## PC 37:5

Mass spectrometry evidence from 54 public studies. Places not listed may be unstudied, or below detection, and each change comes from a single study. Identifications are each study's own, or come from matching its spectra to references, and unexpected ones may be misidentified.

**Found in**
blood plasma (Homo sapiens)  10 studies
blood serum (Homo sapiens)  6 studies
liver (Mus musculus)  6 studies
blood plasma (Rattus norvegicus)  3 studies
brain (Mus musculus)  2 studies
kidney (Mus musculus)  2 studies
sciatic nerve (Mus musculus)  2 studies
blood plasma (Mus musculus)  2 studies
basal ganglia (Mus musculus)  2 studies
cerebellum (Mus musculus)  2 studies
cerebral cortex (Mus musculus)  2 studies
hippocampus (Mus musculus)  2 studies
hypothalamus (Mus musculus)  2 studies
medulla (Mus musculus)  2 studies
midbrain (Mus musculus)  2 studies
olfactory bulb (Mus musculus)  2 studies
pons (Mus musculus)  2 studies
thalamus (Mus musculus)  2 studies
heart (Mus musculus)  2 studies
blood plasma (Canis lupus familiaris)  1 study
skeletal muscle (Danio rerio)  1 study
fruit (Fragaria x ananassa)  1 study
SKOV3IP1 cells (Homo sapiens)  1 study
Huh7 cells (Homo sapiens)  1 study
Huh-7 Lok cells (Homo sapiens)  1 study
GSC 8-11 cells (Homo sapiens)  1 study
skeletal muscle (Homo sapiens)  1 study
muscle (Homo sapiens)  1 study
K562 cells (Homo sapiens)  1 study
iPSC-derived cardiomyocytes (Homo sapiens)  1 study
liver (Homo sapiens)  1 study
prostate (Homo sapiens)  1 study
22Rv1 cells (Homo sapiens)  1 study
A375 cells (Homo sapiens)  1 study
U2OS cells (Homo sapiens)  1 study
MIA PaCa-2 cells (Homo sapiens)  1 study
blood (Homo sapiens)  1 study
adrenal gland (Mus musculus)  1 study
brown adipose tissue (Mus musculus)  1 study
retina (Mus musculus)  1 study
dorsal root ganglion (Mus musculus)  1 study
epididymal adipose tissue (Mus musculus)  1 study
skeletal muscle (Mus musculus)  1 study
lung airways (Mus musculus)  1 study
lung (Mus musculus)  1 study
mPDAC1 cells (Mus musculus)  1 study
pancreatic cancer cells (Mus musculus)  1 study
supraspinatus muscle (Rattus norvegicus)  1 study
colon (Rattus norvegicus)  1 study
intestinal neoplasm (Rattus norvegicus)  1 study
blood serum (Rattus norvegicus)  1 study
hippocampus (Rattus norvegicus)  1 study
gastrocnemius muscle (Rattus norvegicus)  1 study

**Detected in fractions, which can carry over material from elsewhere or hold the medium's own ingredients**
frontal cortex, extracellular vesicles (Homo sapiens)  1 study
gastrocnemius muscle, mitochondria (Rattus norvegicus)  1 study

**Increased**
high-fat diet vs control diet, at 16 weeks — blood plasma of male C57BL/6 mice — 2.8x (n=10)
fish oil vs no fish oil, both with AOM — colon of rats — 2.8x (n=3)
1000 nM methotrexate (24 h) vs vehicle — human K562 cells — 1.6x (n=10)
aged (112 weeks) vs young (8 weeks) — liver of male C57BL/6J mice — 4.9x (n=5)
house dust mite sensitization vs saline, filtered air — microdissected lung airways of adult female BALB/c mice — 1.9x (n=8)
house dust mite sensitization vs saline, filtered air — microdissected lung airways of adult male BALB/c mice — 1.6x (n=8)

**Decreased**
72 h after total body irradiation vs before irradiation — blood plasma of patients receiving hematopoietic stem cell transplantation — 1.7x (n=36)
60 days after rotator cuff tear vs before tear — left supraspinatus muscle of rats — 1.7x (n=5)